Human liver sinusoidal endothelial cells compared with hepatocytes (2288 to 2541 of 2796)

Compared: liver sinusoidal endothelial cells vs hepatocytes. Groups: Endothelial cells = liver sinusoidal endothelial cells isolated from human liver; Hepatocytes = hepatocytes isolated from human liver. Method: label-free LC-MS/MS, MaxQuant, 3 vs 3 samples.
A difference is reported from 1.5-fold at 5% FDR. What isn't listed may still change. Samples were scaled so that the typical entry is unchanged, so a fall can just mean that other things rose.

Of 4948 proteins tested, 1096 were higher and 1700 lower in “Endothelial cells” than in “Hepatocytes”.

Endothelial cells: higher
- Smad nuclear-interacting protein 1 (SNIP1); 2.5-fold, 3/3 agree, q=0.04
- Importin subunit beta-1 (KPNB1); 2.5-fold, 3/3 agree, q=0.0008
- Twinfilin-1 (TWF1); 2.5-fold, 3/3 agree, q=0.01
- General transcription factor 3C polypeptide 1 (GTF3C1); 2.5-fold, 3/3 agree, q=0.03
- RNA-binding protein 28 (RBM28); 2.5-fold, 3/3 agree, q=0.02
- Ubiquitin-associated protein 2 (UBAP2); 2.4-fold, 3/3 agree, q=0.04
- Ubiquitin-conjugating enzyme E2 L3 (UBE2L3); 2.4-fold, 3/3 agree, q=0.02
- Trafficking protein particle complex subunit 12 (TRAPPC12); 2.4-fold, 3/3 agree, q=0.05
- YTH domain-containing family protein 2 (YTHDF2); 2.4-fold, 3/3 agree, q=0.007
- Paired amphipathic helix protein Sin3a (SIN3A); 2.4-fold, 3/3 agree, q=0.04
- Serine/arginine-rich splicing factor 9 (SRSF9); 2.4-fold, 3/3 agree, q=0.009
- La-related protein 1 (LARP1); 2.4-fold, 3/3 agree, q=0.006
- Vacuolar protein sorting-associated protein 29 (VPS29); 2.4-fold, 3/3 agree, q=0.01
- Glycogen phosphorylase, brain form (PYGB); 2.4-fold, 3/3 agree, q=0.02
- Transketolase (TKT); 2.4-fold, 3/3 agree, q=0.008
- Methionine--tRNA ligase, cytoplasmic (MARS1); 2.4-fold, 3/3 agree, q=0.004
- Protein XRP2 (RP2); 2.4-fold, 3/3 agree, q=0.05
- Pre-mRNA-processing factor 40 homolog A (PRPF40A); 2.4-fold, 3/3 agree, q=0.03
- Dynactin subunit 3 (DCTN3); 2.4-fold, 3/3 agree, q=0.03
- Protein GPR108 (GPR108); 2.4-fold, 3/3 agree, q=0.05
- E3 ubiquitin-protein ligase BRE1A (RNF20); 2.4-fold, 3/3 agree, q=0.03
- Splicing factor 1 (SF1); 2.4-fold, 3/3 agree, q=0.01
- AP-2 complex subunit mu (AP2M1); 2.4-fold, 3/3 agree, q=0.005
- 5'-3' exoribonuclease 2 (XRN2); 2.3-fold, 3/3 agree, q=0.01
- Malignant T-cell-amplified sequence 1 (MCTS1); 2.3-fold, 3/3 agree, q=0.05
- Nuclear pore complex protein Nup93 (NUP93); 2.3-fold, 3/3 agree, q=0.005
- 26S proteasome regulatory subunit 4 (PSMC1); 2.3-fold, 3/3 agree, q=0.02
- Lysine-specific histone demethylase 1A (KDM1A); 2.3-fold, 3/3 agree, q=0.03
- Syntaxin-12 (STX12); 2.3-fold, 3/3 agree, q=0.02
- Uroporphyrinogen decarboxylase (UROD); 2.3-fold, 3/3 agree, q=0.04
- Peptidyl-prolyl cis-trans isomerase H (PPIH); 2.3-fold, 3/3 agree, q=0.03
- T-complex protein 1 subunit eta (CCT7); 2.3-fold, 3/3 agree, q=0.002
- Ras-related C3 botulinum toxin substrate 2 (RAC2); 2.3-fold, 3/3 agree, q=0.02
- Guanine nucleotide-binding protein subunit alpha-11 (GNA11); 2.3-fold, 3/3 agree, q=0.009
- RNA-binding protein 25 (RBM25); 2.3-fold, 3/3 agree, q=0.02
- Ribosome production factor 2 homolog (RPF2); 2.3-fold, 3/3 agree, q=0.05
- Spliceosome RNA helicase DDX39B (DDX39B); 2.3-fold, 3/3 agree, q=0.008
- Testis-expressed protein 10 (TEX10); 2.3-fold, 3/3 agree, q=0.01
- Lysine--tRNA ligase (KARS1); 2.3-fold, 3/3 agree, q=0.01
- Cullin-5 (CUL5); 2.3-fold, 3/3 agree, q=0.02
- Sorcin (SRI); 2.3-fold, 3/3 agree, q=0.01
- Serine/threonine-protein phosphatase 2A 56 kDa regulatory subunit delta isoform (PPP2R5D); 2.3-fold, 3/3 agree, q=0.04
- Eukaryotic translation initiation factor 4 gamma 2 (EIF4G2); 2.3-fold, 3/3 agree, q=0.01
- T-complex protein 1 subunit alpha (TCP1); 2.3-fold, 3/3 agree, q=0.002
- Suppressor of SWI4 1 homolog (PPAN); 2.3-fold, 3/3 agree, q=0.03
- Nuclear pore complex protein Nup98-Nup96 (NUP98); 2.3-fold, 3/3 agree, q=0.03
- Pre-mRNA-splicing factor ATP-dependent RNA helicase DHX16 (DHX16); 2.3-fold, 3/3 agree, q=0.05
- Ubiquitin-conjugating enzyme E2 N (UBE2N); 2.3-fold, 3/3 agree, q=0.02
- Casein kinase II subunit beta (CSNK2B); 2.3-fold, 3/3 agree, q=0.04
- Eukaryotic translation initiation factor 3 subunit D (EIF3D); 2.2-fold, 3/3 agree, q=0.005
- COP9 signalosome complex subunit 8 (COPS8); 2.2-fold, 3/3 agree, q=0.02
- Tubulin beta chain (TUBB); 2.2-fold, 3/3 agree, q=0.01
- DNA topoisomerase 2-beta (TOP2B); 2.2-fold, 3/3 agree, q=0.009
- ATP-dependent RNA helicase DHX15 (DHX15); 2.2-fold, 3/3 agree, q=0.004
- Protein SON (SON); 2.2-fold, 3/3 agree, q=0.03
- Nucleolar complex protein 3 homolog (NOC3L); 2.2-fold, 3/3 agree, q=0.03
- Myb-binding protein 1A (MYBBP1A); 2.2-fold, 3/3 agree, q=0.02
- Ribosomal protein S6 kinase alpha-3 (RPS6KA3); 2.2-fold, 3/3 agree, q=0.02
- Eukaryotic initiation factor 4A-I (EIF4A1); 2.2-fold, 3/3 agree, q=0.003
- UV excision repair protein RAD23 homolog A (RAD23A); 2.2-fold, 3/3 agree, q=0.04
- Ribosomal protein uL30-like (RPL7L1); 2.2-fold, 3/3 agree, q=0.02
- Transformer-2 protein homolog beta (TRA2B); 2.2-fold, 3/3 agree, q=0.04
- Conserved oligomeric Golgi complex subunit 5 (COG5); 2.2-fold, 3/3 agree, q=0.03
- COMM domain-containing protein 5 (COMMD5); 2.2-fold, 3/3 agree, q=0.04
- Poly(rC)-binding protein 2 (PCBP2); 2.2-fold, 3/3 agree, q=0.01
- DAZ-associated protein 1 (DAZAP1); 2.2-fold, 3/3 agree, q=0.04
- Eukaryotic translation initiation factor 4H (EIF4H); 2.1-fold, 3/3 agree, q=0.02
- Poly(U)-binding-splicing factor PUF60 (PUF60); 2.1-fold, 3/3 agree, q=0.02
- Heterogeneous nuclear ribonucleoprotein A0 (HNRNPA0); 2.1-fold, 3/3 agree, q=0.01
- KH domain-containing, RNA-binding, signal transduction-associated protein 1 (KHDRBS1); 2.1-fold, 3/3 agree, q=0.005
- Nuclear pore complex protein Nup205 (NUP205); 2.1-fold, 3/3 agree, q=0.009
- Histone deacetylase 1 (HDAC1); 2.1-fold, 3/3 agree, q=0.01
- T-complex protein 1 subunit gamma (CCT3); 2.1-fold, 3/3 agree, q=0.003
- Sorting nexin-2 (SNX2); 2.1-fold, 3/3 agree, q=0.02
- Protein CDV3 homolog (CDV3); 2.1-fold, 3/3 agree, q=0.03
- Septin-9 (SEPTIN9); 2.1-fold, 3/3 agree, q=0.02
- Nuclear protein localization protein 4 homolog (NPLOC4); 2.1-fold, 3/3 agree, q=0.02
- 26S proteasome regulatory subunit 6A (PSMC3); 2.1-fold, 3/3 agree, q=0.03
- Protein argonaute-2 (AGO2); 2.1-fold, 3/3 agree, q=0.04
- Calumenin (CALU); 2.1-fold, 3/3 agree, q=0.01
- Probable ATP-dependent RNA helicase DDX6 (DDX6); 2.1-fold, 3/3 agree, q=0.009
- V-type proton ATPase subunit G 1 (ATP6V1G1); 2.1-fold, 3/3 agree, q=0.05
- Acidic leucine-rich nuclear phosphoprotein 32 family member A (ANP32A); 2.1-fold, 3/3 agree, q=0.03
- Metastasis-associated protein MTA2 (MTA2); 2.1-fold, 3/3 agree, q=0.03
- Eukaryotic translation initiation factor 2 subunit 2 (EIF2S2); 2.1-fold, 3/3 agree, q=0.02
- Replication protein A 70 kDa DNA-binding subunit (RPA1); 2.1-fold, 3/3 agree, q=0.02
- Ribosome biogenesis protein BRX1 homolog (BRIX1); 2.1-fold, 3/3 agree, q=0.02
- Dynactin subunit 2 (DCTN2); 2.1-fold, 3/3 agree, q=0.009
- ATPase GET3 (GET3); 2.1-fold, 3/3 agree, q=0.02
- Nuclear factor NF-kappa-B p105 subunit (NFKB1); 2.1-fold, 3/3 agree, q=0.04
- Eukaryotic translation initiation factor 4E (EIF4E); 2-fold, 3/3 agree, q=0.01
- Translocator protein (TSPO); 2-fold, 3/3 agree, q=0.01
- DNA-directed RNA polymerase II subunit RPB1 (POLR2A); 2-fold, 3/3 agree, q=0.03
- Activating signal cointegrator 1 complex subunit 3 (ASCC3); 2-fold, 3/3 agree, q=0.01
- Eukaryotic translation initiation factor 3 subunit I (EIF3I); 2-fold, 3/3 agree, q=0.03
- Pituitary tumor-transforming gene 1 protein-interacting protein (PTTG1IP); 2-fold, 3/3 agree, q=0.05
- Histone-binding protein RBBP4 (RBBP4); 2-fold, 3/3 agree, q=0.04
- Bifunctional glutamate/proline--tRNA ligase (EPRS1); 2-fold, 3/3 agree, q=0.005
- Proline-, glutamic acid- and leucine-rich protein 1 (PELP1); 2-fold, 3/3 agree, q=0.01
- Thyroid hormone receptor-associated protein 3 (THRAP3); 2-fold, 3/3 agree, q=0.009
- Serine/arginine-rich splicing factor 2 (SRSF2); 2-fold, 3/3 agree, q=0.007
- Nuclear cap-binding protein subunit 1 (NCBP1); 2-fold, 3/3 agree, q=0.04
- Calpastatin (CAST); 2-fold, 3/3 agree, q=0.02
- E3 ubiquitin-protein ligase UBR4 (UBR4); 2-fold, 3/3 agree, q=0.02
- Ras-related protein Rab-11B (RAB11B); 2-fold, 3/3 agree, q=0.008
- Vacuolar protein sorting-associated protein 35 (VPS35); 2-fold, 3/3 agree, q=0.009
- Liprin-alpha-1 (PPFIA1); 2-fold, 3/3 agree, q=0.05
- 26S proteasome non-ATPase regulatory subunit 10 (PSMD10); 2-fold, 3/3 agree, q=0.03
- THO complex subunit 1 (THOC1); 2-fold, 3/3 agree, q=0.04
- Small ubiquitin-related modifier 2 (SUMO2/SUMO3/SUMO4); 1.9-fold, 3/3 agree, q=0.03
- Proliferation-associated protein 2G4 (PA2G4); 1.9-fold, 3/3 agree, q=0.02
- T-complex protein 1 subunit beta (CCT2); 1.9-fold, 3/3 agree, q=0.009
- Heterogeneous nuclear ribonucleoprotein H3 (HNRNPH3); 1.9-fold, 3/3 agree, q=0.005
- Elongation factor 2 (EEF2); 1.9-fold, 3/3 agree, q=0.007
- Protein flightless-1 homolog (FLII); 1.9-fold, 3/3 agree, q=0.02
- 14-3-3 protein sigma (SFN); 1.9-fold, 3/3 agree, q=0.05
- Transmembrane protein 106B (TMEM106B); 1.9-fold, 3/3 agree, q=0.04
- GPI-anchor transamidase component PIGT (PIGT); 1.9-fold, 3/3 agree, q=0.02
- 26S proteasome non-ATPase regulatory subunit 12 (PSMD12); 1.9-fold, 3/3 agree, q=0.02
- X-ray repair cross-complementing protein 6 (XRCC6); 1.9-fold, 3/3 agree, q=0.007
- Probable ATP-dependent RNA helicase DDX46 (DDX46); 1.9-fold, 3/3 agree, q=0.02
- Casein kinase II subunit alpha (CSNK2A1/CSNK2A3); 1.9-fold, 3/3 agree, q=0.04
- DNA topoisomerase 1 (TOP1); 1.9-fold, 3/3 agree, q=0.03
- Chromodomain-helicase-DNA-binding protein 4 (CHD4); 1.9-fold, 3/3 agree, q=0.01
- DNA-directed RNA polymerase II subunit RPB2 (POLR2B); 1.9-fold, 3/3 agree, q=0.04
- Heterogeneous nuclear ribonucleoprotein A/B (HNRNPAB); 1.9-fold, 3/3 agree, q=0.03
- Large proline-rich protein BAG6 (BAG6); 1.9-fold, 3/3 agree, q=0.05

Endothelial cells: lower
- Peroxisomal biogenesis factor 19 (PEX19/DCAF8); 3.8-fold, 3/3 agree, q=0.006
- ADP/ATP translocase 3 (SLC25A6); 3.8-fold, 3/3 agree, q=3e-05
- Peptidyl-prolyl cis-trans isomerase D (PPID); 3.8-fold, 3/3 agree, q=0.002
- Haloacid dehalogenase-like hydrolase domain-containing protein 2 (HDHD2); 3.8-fold, 3/3 agree, q=0.01
- Glucoside xylosyltransferase 1 (GXYLT1); 3.8-fold, 3/3 agree, q=0.008
- Mitochondrial chaperone BCS1 (BCS1L); 3.8-fold, 3/3 agree, q=0.0004
- Acyl-coenzyme A thioesterase MBLAC2 (MBLAC2); 3.8-fold, 3/3 agree, q=0.004
- BRI3-binding protein (BRI3BP); 3.8-fold, 3/3 agree, q=0.008
- Protein FAM234A (FAM234A); 3.8-fold, 3/3 agree, q=0.009
- Cytochrome c oxidase assembly protein COX14 (COX14); 3.8-fold, 3/3 agree, q=0.05
- Elongation factor Tu, mitochondrial (TUFM); 3.8-fold, 3/3 agree, q=8e-05
- NADH dehydrogenase [ubiquinone] 1 beta subcomplex subunit 9 (NDUFB9); 3.7-fold, 3/3 agree, q=0.0009
- Aflatoxin B1 aldehyde reductase member 2 (AKR7A2); 3.7-fold, 3/3 agree, q=0.001
- Translocating chain-associated membrane protein 1 (TRAM1); 3.7-fold, 3/3 agree, q=0.001
- Dolichyl-diphosphooligosaccharide--protein glycosyltransferase subunit 2 (RPN2); 3.7-fold, 3/3 agree, q=4e-05
- Acid ceramidase (ASAH1); 3.7-fold, 3/3 agree, q=0.005
- E3 UFM1-protein ligase 1 (UFL1); 3.7-fold, 3/3 agree, q=0.0002
- Emopamil-binding protein-like (EBPL); 3.7-fold, 3/3 agree, q=0.03
- Ras-related protein Rab-2A (RAB2A); 3.7-fold, 3/3 agree, q=0.0005
- Aspartyl aminopeptidase (DNPEP); 3.7-fold, 3/3 agree, q=0.0008
- Peroxiredoxin-5, mitochondrial (PRDX5); 3.7-fold, 3/3 agree, q=0.0007
- 3-ketodihydrosphingosine reductase (KDSR); 3.7-fold, 3/3 agree, q=0.001
- Dual specificity protein phosphatase 23 (DUSP23); 3.7-fold, 3/3 agree, q=0.01
- ER degradation-enhancing alpha-mannosidase-like protein 2 (EDEM2); 3.7-fold, 2/2 agree, q=0.02
- Multiple PDZ domain protein (MPDZ); 3.7-fold, 3/3 agree, q=0.002
- Glutamyl-tRNA(Gln) amidotransferase subunit B, mitochondrial (GATB); 3.7-fold, 3/3 agree, q=0.02
- Dolichyl-diphosphooligosaccharide--protein glycosyltransferase 48 kDa subunit (DDOST); 3.7-fold, 3/3 agree, q=6e-05
- Sodium-dependent phosphate transporter 2 (SLC20A2); 3.7-fold, 3/3 agree, q=0.02
- E3 ubiquitin-protein ligase MARCHF5 (MARCHF5); 3.7-fold, 3/3 agree, q=0.002
- Pyridoxal phosphate homeostasis protein (PLPBP); 3.7-fold, 3/3 agree, q=0.003
- Protein disulfide-isomerase A3 (PDIA3); 3.7-fold, 3/3 agree, q=0.0001
- Dolichyl-diphosphooligosaccharide--protein glycosyltransferase subunit DAD1 (DAD1); 3.6-fold, 3/3 agree, q=0.0001
- UDP-glucose:glycoprotein glucosyltransferase 1 (UGGT1); 3.6-fold, 3/3 agree, q=0.0002
- Ras-related protein Rab-24 (RAB24); 3.6-fold, 2/2 agree, q=0.05
- Cytochrome c oxidase subunit 5B, mitochondrial (COX5B); 3.6-fold, 3/3 agree, q=0.0005
- Alpha-mannosidase 2C1 (MAN2C1); 3.6-fold, 3/3 agree, q=0.02
- Peroxisomal membrane protein 11B (PEX11B); 3.6-fold, 3/3 agree, q=0.0007
- RAC-beta serine/threonine-protein kinase (AKT2); 3.6-fold, 3/3 agree, q=0.03
- Peroxiredoxin-6 (PRDX6); 3.6-fold, 3/3 agree, q=0.003
- Golgin subfamily A member 5 (GOLGA5); 3.6-fold, 3/3 agree, q=0.04
- Beta-galactosidase (GLB1); 3.6-fold, 3/3 agree, q=0.001
- NADH dehydrogenase [ubiquinone] 1 beta subcomplex subunit 8, mitochondrial (NDUFB8); 3.6-fold, 3/3 agree, q=0.001
- Dihydrolipoyllysine-residue acetyltransferase component of pyruvate dehydrogenase complex, mitochondrial (DLAT); 3.6-fold, 3/3 agree, q=0.0005
- Protein transport protein Sec24A (SEC24A); 3.6-fold, 3/3 agree, q=0.0008
- Transmembrane protein 223 (TMEM223); 3.6-fold, 3/3 agree, q=0.04
- Neutral alpha-glucosidase AB (GANAB); 3.6-fold, 3/3 agree, q=0.0001
- 3'(2'),5'-bisphosphate nucleotidase 1 (BPNT1); 3.5-fold, 3/3 agree, q=0.01
- 1-acyl-sn-glycerol-3-phosphate acyltransferase alpha (AGPAT1); 3.5-fold, 3/3 agree, q=0.008
- Cytochrome b-245 chaperone 1 (CYBC1); 3.5-fold, 3/3 agree, q=0.03
- Translocon-associated protein subunit delta (SSR4); 3.5-fold, 3/3 agree, q=8e-05
- Histone H3-7 (H3-7); 3.5-fold, 3/3 agree, q=0.0003
- Thymidine phosphorylase (TYMP); 3.5-fold, 3/3 agree, q=0.002
- Sialate O-acetylesterase (SIAE); 3.5-fold, 3/3 agree, q=0.04
- tRNA N6-adenosine threonylcarbamoyltransferase, mitochondrial (OSGEPL1); 3.5-fold, 3/3 agree, q=0.04
- NADH dehydrogenase [ubiquinone] 1 beta subcomplex subunit 3 (NDUFB3); 3.5-fold, 3/3 agree, q=0.002
- Tissue alpha-L-fucosidase (FUCA1); 3.5-fold, 3/3 agree, q=0.03
- FYVE, RhoGEF and PH domain-containing protein 4 (FGD4); 3.5-fold, 3/3 agree, q=0.03
- Partner of Y14 and mago (PYM1); 3.5-fold, 3/3 agree, q=0.007
- GrpE protein homolog 1, mitochondrial (GRPEL1); 3.5-fold, 3/3 agree, q=0.001
- Phosphatidylglycerophosphatase and protein-tyrosine phosphatase 1 (PTPMT1); 3.5-fold, 3/3 agree, q=0.04
- Signal peptidase complex subunit 3 (SPCS3); 3.5-fold, 3/3 agree, q=0.001
- ERO1-like protein alpha (ERO1A); 3.5-fold, 3/3 agree, q=0.0006
- PAT complex subunit CCDC47 (CCDC47); 3.5-fold, 3/3 agree, q=0.002
- Phosphatidylinositol-3-phosphatase SAC1 (SACM1L); 3.5-fold, 3/3 agree, q=0.0001
- Transmembrane protein 33 (TMEM33); 3.5-fold, 3/3 agree, q=0.0003
- TBC1 domain family member 17 (TBC1D17); 3.5-fold, 3/3 agree, q=0.04
- Peptidyl-prolyl cis-trans isomerase B (PPIB); 3.4-fold, 3/3 agree, q=9e-05
- Mitochondrial Rho GTPase 2 (RHOT2); 3.4-fold, 3/3 agree, q=0.004
- UDP-glucose 6-dehydrogenase (UGDH); 3.4-fold, 3/3 agree, q=0.0002
- Dihydroxyacetone phosphate acyltransferase (GNPAT); 3.4-fold, 3/3 agree, q=0.003
- ATP-binding cassette sub-family B member 10, mitochondrial (ABCB10); 3.4-fold, 3/3 agree, q=0.003
- Alpha-2-macroglobulin receptor-associated protein (LRPAP1); 3.4-fold, 3/3 agree, q=0.004
- Protein disulfide-isomerase A6 (PDIA6); 3.4-fold, 3/3 agree, q=0.0002
- Mitochondrial calcium uniporter regulator 1 (MCUR1); 3.4-fold, 3/3 agree, q=0.008
- Collagen alpha-1(XVIII) chain (COL18A1); 3.4-fold, 3/3 agree, q=0.003
- NADH-ubiquinone oxidoreductase chain 5 (MT-ND5); 3.4-fold, 3/3 agree, q=0.001
- TBC1 domain family member 24 (TBC1D24); 3.4-fold, 3/3 agree, q=0.01
- Phosphatidate cytidylyltransferase 2 (CDS2); 3.4-fold, 3/3 agree, q=0.001
- Cathepsin B (CTSB); 3.4-fold, 3/3 agree, q=0.007
- Nuclear receptor subfamily 2 group F member 6 (NR2F6); 3.4-fold, 3/3 agree, q=0.05
- Calnexin (CANX); 3.4-fold, 3/3 agree, q=0.0001
- Acireductone dioxygenase (ADI1); 3.4-fold, 3/3 agree, q=0.02
- MICOS complex subunit MIC25 (CHCHD6); 3.3-fold, 3/3 agree, q=0.02
- Phenylalanine--tRNA ligase, mitochondrial (FARS2); 3.3-fold, 3/3 agree, q=0.02
- Atlastin-2 (ATL2); 3.3-fold, 3/3 agree, q=0.002
- Serine/threonine-protein phosphatase PGAM5, mitochondrial (PGAM5); 3.3-fold, 3/3 agree, q=0.0009
- Sterol-4-alpha-carboxylate 3-dehydrogenase, decarboxylating (NSDHL); 3.3-fold, 3/3 agree, q=0.001
- Myeloid-derived growth factor (MYDGF); 3.3-fold, 3/3 agree, q=0.002
- Ferritin light chain (FTL); 3.3-fold, 3/3 agree, q=0.03
- AP-1 complex subunit sigma-1A (AP1S1); 3.3-fold, 2/2 agree, q=0.03
- Torsin-1B (TOR1B); 3.3-fold, 3/3 agree, q=0.01
- Actin-related protein 2/3 complex subunit 1A (ARPC1A); 3.3-fold, 3/3 agree, q=0.006
- Proton-coupled zinc antiporter SLC30A1 (SLC30A1); 3.3-fold, 3/3 agree, q=0.003
- Nuclear factor 1 C-type (NFIC); 3.3-fold, 3/3 agree, q=0.001
- Glutaredoxin-1 (GLRX); 3.2-fold, 3/3 agree, q=0.005
- ATP synthase F(0) complex subunit 8 (MT-ATP8); 3.2-fold, 3/3 agree, q=0.008
- Distal membrane-arm assembly complex protein 1 (DMAC1); 3.2-fold, 3/3 agree, q=0.04
- Translocon-associated protein subunit alpha (SSR1); 3.2-fold, 3/3 agree, q=0.0002
- KICSTOR complex protein SZT2 (SZT2); 3.2-fold, 3/3 agree, q=0.03
- UPF0669 protein C6orf120 (C6orf120); 3.2-fold, 3/3 agree, q=0.03
- ATP-dependent clpX-like chaperone, mitochondrial (CLPX); 3.2-fold, 3/3 agree, q=0.02
- CCAAT/enhancer-binding protein beta (CEBPB); 3.2-fold, 3/3 agree, q=0.05
- Vitamin K epoxide reductase complex subunit 1-like protein 1 (VKORC1L1); 3.2-fold, 3/3 agree, q=0.004
- Serine/threonine-protein kinase A-Raf (ARAF); 3.2-fold, 3/3 agree, q=0.01
- Acetyl-coenzyme A transporter 1 (SLC33A1); 3.2-fold, 3/3 agree, q=0.009
- MICOS complex subunit MIC19 (CHCHD3); 3.2-fold, 3/3 agree, q=0.0004
- Retinol dehydrogenase 13 (RDH13); 3.2-fold, 3/3 agree, q=0.01
- NADH-cytochrome b5 reductase 3 (CYB5R3); 3.2-fold, 3/3 agree, q=8e-05
- Cytosolic non-specific dipeptidase (CNDP2); 3.2-fold, 3/3 agree, q=0.004
- Transcription elongation factor, mitochondrial (TEFM); 3.2-fold, 3/3 agree, q=0.03
- Mevalonate kinase (MVK); 3.2-fold, 3/3 agree, q=0.003
- Afadin (AFDN); 3.2-fold, 3/3 agree, q=0.01
- Acyl-protein thioesterase 1 (LYPLA1); 3.2-fold, 3/3 agree, q=0.01
- Heat shock 70 kDa protein 1B (HSPA1B/HSPA1A); 3.1-fold, 3/3 agree, q=0.004
- Protein arginine methyltransferase NDUFAF7, mitochondrial (NDUFAF7); 3.1-fold, 3/3 agree, q=0.03
- Torsin-1A-interacting protein 2 (TOR1AIP2); 3.1-fold, 3/3 agree, q=0.0008
- Small ribosomal subunit protein bS6m (MRPS6); 3.1-fold, 3/3 agree, q=0.02
- [F-actin]-monooxygenase MICAL3 (MICAL3); 3.1-fold, 3/3 agree, q=0.04
- Alpha-mannosidase 2 (MAN2A1); 3.1-fold, 3/3 agree, q=0.002
- Junctional adhesion molecule A (F11R); 3.1-fold, 3/3 agree, q=0.009
- Transmembrane emp24 domain-containing protein 2 (TMED2); 3.1-fold, 3/3 agree, q=0.0002
- Dolichyl-diphosphooligosaccharide--protein glycosyltransferase subunit STT3A (STT3A); 3.1-fold, 3/3 agree, q=0.0002
- Complex I assembly factor ACAD9, mitochondrial (ACAD9); 3.1-fold, 3/3 agree, q=0.004
- Protein CREG1 (CREG1); 3.1-fold, 3/3 agree, q=0.009
- Histone H1.4 (H1-4); 3.1-fold, 3/3 agree, q=0.001
- DnaJ homolog subfamily B member 11 (DNAJB11); 3.1-fold, 3/3 agree, q=0.006
- Dolichyl-diphosphooligosaccharide--protein glycosyltransferase subunit STT3B (STT3B); 3.1-fold, 3/3 agree, q=0.002